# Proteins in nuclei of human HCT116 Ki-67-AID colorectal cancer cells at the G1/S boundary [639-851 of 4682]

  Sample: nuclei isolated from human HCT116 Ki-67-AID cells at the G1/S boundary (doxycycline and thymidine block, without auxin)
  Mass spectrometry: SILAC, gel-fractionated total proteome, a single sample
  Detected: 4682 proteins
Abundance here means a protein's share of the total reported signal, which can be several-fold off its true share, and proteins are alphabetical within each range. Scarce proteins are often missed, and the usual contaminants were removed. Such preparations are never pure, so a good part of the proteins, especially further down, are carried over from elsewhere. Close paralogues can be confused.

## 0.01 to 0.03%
gene	protein id	usual location
ABCC4	O15439	basolateral cell membrane and apical cell membrane
ABCE1	P61221	cytoplasm and mitochondrion
ABHD11	Q8NFV4	mitochondrion
ACAA1	P09110	peroxisome
ACADM	P11310	mitochondrion
ACADSB	P45954	mitochondrion
ACOT9	Q9Y305	mitochondrion
ACTR3	P61158	cytoplasm and cytoskeleton
ADNP	Q9H2P0	nucleus and chromosome
AFG3L2	Q9Y4W6	mitochondrion
ALDH2	P05091	mitochondrion
ANXA11	P50995	cytoplasm and melanosome
AP1G1	O43747	Golgi and cytoplasmic vesicle
AP2A2	O94973	cell membrane and membrane
AQR	O60306	nucleus and nucleoplasm
ARF1	P84077	Golgi and synapse
ATAD1	Q8NBU5	mitochondrion and peroxisome
ATP5PB	P24539	mitochondrion
BAG2	O95816	
BAIAP2	Q9UQB8	cytoplasm and membrane
BCAP31	P51572	endoplasmic reticulum
BCLAF1	Q9NYF8	cytoplasm and nucleus
BTAF1	O14981	nucleus
BTF3	P20290	cytoplasm and nucleus
BUB3	O43684	nucleus and chromosome
CAMK2D	Q13557	cell membrane and sarcolemma
CAPN2	P17655	cytoplasm and cell membrane
CAV1	Q03135	Golgi and cell membrane
CCT7	Q99832	cytoplasm
CDK5RAP3	Q96JB5	endoplasmic reticulum and cytoplasm
CKAP5	Q14008	cytoplasm and cytoskeleton
CKB	P12277	cytoplasm and cytosol
CLDN4/CLDN9/CLDN6/…	O14493	cell junction and tight junction
CLDN7	O95471	cell membrane and basolateral cell membrane
CMAS	Q8NFW8	nucleus
CNPY2	Q9Y2B0	endoplasmic reticulum
COLGALT1	Q8NBJ5	endoplasmic reticulum
COPG1	Q9Y678	cytoplasm and Golgi
CORO1C	Q9ULV4	cell membrane and cell projection
COX20	Q5RI15	mitochondrion
COX4I1	P13073	mitochondrion
CYFIP1	Q7L576	cytoplasm and perinuclear region
CYRIB	Q9NUQ9	membrane and mitochondrion
DBN1	Q16643	cytoplasm and cell projection
DDX24	Q9GZR7	cytoplasm and nucleus
DDX42	Q86XP3	cytoplasm and nucleus
DDX46	Q7L014	nucleus and cajal body
DDX52	Q9Y2R4	nucleus and nucleolus
DIABLO	Q9NR28	mitochondrion and cytoplasm
DLAT	P10515	mitochondrion
DLG1	Q12959	cell membrane and basolateral cell membrane
DNAJA3	Q96EY1	mitochondrion and cytoplasm
DNAJC9	Q8WXX5	nucleus and cytoplasm
DOCK5	Q9H7D0	cytoplasm and cell membrane
DRG1	Q9Y295	nucleus and cytoplasm
EEF1A2	Q05639	endoplasmic reticulum
EGFR	P00533	cell membrane and endoplasmic reticulum
EHD4	Q9H223	early endosome membrane and recycling endosome membrane
EIF3C/EIF3CL	Q99613	cytoplasm
EIF3F	O00303	cytoplasm
EIF3L	Q9Y262	cytoplasm
EMC1	Q8N766	endoplasmic reticulum
EMD	P50402	nucleus
EMG1	Q92979	nucleus and nucleolus
ENDOD1	O94919	secreted
EPB41L2	O43491	cytoplasm and cytoskeleton
ERLIN2	O94905	endoplasmic reticulum
ERP44	Q9BS26	endoplasmic reticulum
ESRP1	Q6NXG1	nucleus
FECH	P22830	mitochondrion
FXR1	P51114	cytoplasm and cytoplasmic ribonucleoprotein granule
GATD3	P0DPI2	mitochondrion
GLS	O94925	mitochondrion and cytoplasm
GPAT3	Q53EU6	endoplasmic reticulum
GTF3C4	Q9UKN8	nucleus
HACD3	Q9P035	endoplasmic reticulum
HADH	Q16836	mitochondrion
HDHD5	Q9BXW7	
HINT2	Q9BX68	mitochondrion
HIP1R	O75146	cytoplasm and perinuclear region
HMOX2	P30519	microsome membrane and endoplasmic reticulum
HNRNPH2	P55795	nucleus and nucleoplasm
HNRNPUL1	Q9BUJ2	nucleus
HSPB1	P04792	cytoplasm and nucleus
IARS1	P41252	cytoplasm and cytosol
IARS2	Q9NSE4	mitochondrion
IGF2BP2	Q9Y6M1	nucleus and cytoplasm
IMPDH2	P12268	cytoplasm and nucleus
IPO5	O00410	cytoplasm and nucleus
IRF2BP1	Q8IU81	nucleus
KDM1A	O60341	nucleus and chromosome
KHDRBS1	Q07666	nucleus and cytoplasm
LDHB	P07195	cytoplasm and mitochondrion
LGALS3	P17931	cytoplasm and nucleus
LUC7L3	O95232	nucleus
MACF1	Q9UPN3	cytoplasm and cytoskeleton
MACROD1	Q9BQ69	nucleus
MACROH2A2	Q9P0M6	nucleus and chromosome
MDC1	Q14676	nucleus and chromosome
MED14	O60244	nucleus
METAP1	P53582	cytoplasm
MGAT1	P26572	Golgi and cytoplasm
MIPEP	Q99797	mitochondrion
MISP	Q8IVT2	cell junction and focal adhesion
MKI67	P46013	chromosome and nucleus
MRPL15	Q9P015	mitochondrion
MRPL2	Q5T653	mitochondrion
MRPL39	Q9NYK5	mitochondrion
MRPL44	Q9H9J2	mitochondrion
MRPL47	Q9HD33	mitochondrion
MRPS28	Q9Y2Q9	mitochondrion
MRPS34	P82930	mitochondrion
MSH2	P43246	nucleus and chromosome
MTX2	O75431	mitochondrion
MYH10	P35580	cell projection and lamellipodium
MYL6	P60660	
MYO1D	O94832	cytoplasm and perikaryon
NCKAP1	Q9Y2A7	cell membrane and cell projection
NDUFA12	Q9UI09	mitochondrion
NDUFV2	P19404	mitochondrion
NIFK	Q9BYG3	nucleus and nucleolus
NIPSNAP2	O75323	mitochondrion
NOC3L	Q8WTT2	nucleus and nucleolus
NOL10	Q9BSC4	nucleus and nucleolus
NSUN5	Q96P11	nucleus and nucleolus
NUP43	Q8NFH3	chromosome and centromere
OSBPL8	Q9BZF1	endoplasmic reticulum and nucleus
P4HA1	P13674	endoplasmic reticulum
PDE12	Q6L8Q7	mitochondrion
PFN1	P07737	cytoplasm and cytoskeleton
PGK1	P00558	cytoplasm and cytosol
PIGK	Q92643	endoplasmic reticulum
PKP2	Q99959	nucleus and cell junction
PNPLA6	Q8IY17	endoplasmic reticulum
POLDIP2	Q9Y2S7	mitochondrion and nucleus
POLR2B	P30876	nucleus
PPM1G	O15355	cytoplasm and membrane
PRDX2	P32119	cytoplasm
PRPF4	O43172	nucleus
PRPF40A	O75400	nucleus
PRPF6	O94906	nucleus and nucleoplasm
PSMB2	P49721	cytoplasm and nucleus
PSMD13	Q9UNM6	
PTPN1	P18031	endoplasmic reticulum
PTPN6	P29350	cytoplasm and nucleus
RAB14	P61106	recycling endosome and early endosome membrane
RAP1A	P62834	cell membrane and cytoplasm
RBM12B	Q8IXT5	
RCL1	Q9Y2P8	nucleus and nucleolus
RCN2	Q14257	endoplasmic reticulum
RETSAT	Q6NUM9	endoplasmic reticulum
RPL10A	P62906	cytoplasm
RPL23	P62829	cytoplasm
RPL24	P83731	cytoplasm
RPL27A	P46776	cytoplasm
RPL28	P46779	cytoplasm
RPL7L1	Q6DKI1	
RPLP2	P05387	
RPS12	P25398	cytoplasm and nucleus
RPS15	P62841	cytoplasm
RPS15A	P62244	cytoplasm and nucleus
RPS7	P62081	cytoplasm and cytoskeleton
RRP1	P56182	nucleus and nucleolus
SACM1L	Q9NTJ5	endoplasmic reticulum and Golgi
SAFB	Q15424	nucleus
SAMM50	Q9Y512	mitochondrion and cytoplasm
SAP18	O00422	nucleus and cytoplasm
SEC13	P55735	cytoplasmic vesicle and copii-coated vesicle membrane
SEL1L	Q9UBV2	endoplasmic reticulum
SF3B2	Q13435	nucleus
SGPL1	O95470	endoplasmic reticulum
SLC25A12	O75746	mitochondrion
SLC25A13	Q9UJS0	mitochondrion
SLC25A22	Q9H936	mitochondrion
SLC25A24	Q6NUK1	mitochondrion
SMARCD2	Q92925	nucleus
SNRNP40	Q96DI7	nucleus
SNRNP70	P08621	nucleus and nucleoplasm
SNTB2	Q13425	membrane and cytoplasmic vesicle
SPTLC1	O15269	endoplasmic reticulum
SPTLC2	O15270	endoplasmic reticulum
SRBD1	Q8N5C6	
SRP14	P37108	cytoplasm
SRPRA	P08240	endoplasmic reticulum
SRSF6	Q13247	nucleus
SSR1	P43307	endoplasmic reticulum
SUN2	Q9UH99	nucleus and endosome membrane
SUPT6H	Q7KZ85	nucleus
SYMPK	Q92797	cytoplasm and cytoskeleton
TBL2	Q9Y4P3	
THEM6	Q8WUY1	secreted
THRAP3	Q9Y2W1	nucleus and nucleoplasm
TM9SF2	Q99805	endosome membrane and Golgi
TM9SF4	Q92544	membrane and Golgi
TMX1	Q9H3N1	endoplasmic reticulum and mitochondrion
TMX2	Q9Y320	endoplasmic reticulum and mitochondrion
TOP2A	P11388	cytoplasm and nucleus
TP53BP1	Q12888	nucleus and chromosome
TPT1	P13693	cytoplasm
TRIM25	Q14258	cytoplasm and stress granule
U2SURP	O15042	nucleus
UHRF1	Q96T88	nucleus
USP39	Q53GS9	nucleus
UTP15	Q8TED0	nucleus and nucleolus
UTP4	Q969X6	nucleus and nucleolus
VARS1	P26640	
VCL	P18206	cell membrane and cell junction
VIRMA	Q69YN4	nucleus and nucleoplasm
VPS29	Q9UBQ0	cytoplasm and membrane
VRK1	Q99986	nucleus and cytoplasm
WDR43	Q15061	nucleus and nucleolus
WDR75	Q8IWA0	nucleus and nucleolus
YWHAZ	P63104	cytoplasm and melanosome